# Phosphatidyl-N-methylethanolamine N-methyltransferase (RHTO_03783) in Rhodotorula toruloides

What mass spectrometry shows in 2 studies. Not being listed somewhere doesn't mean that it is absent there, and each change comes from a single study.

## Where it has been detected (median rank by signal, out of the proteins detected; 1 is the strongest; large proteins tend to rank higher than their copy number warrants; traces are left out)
cultured cells | no. 840 of 2600 (2 studies, 640 to 1000)

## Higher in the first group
Rhodotorula toruloides cells grown on xylose in batch bioreactors; 120 h stationary phase vs 48 h exponential phase: 1.8-fold (n=3)
Rhodotorula toruloides cells grown on xylose in batch bioreactors; 168 h late stationary phase vs 48 h exponential phase: 2.2-fold (n=3)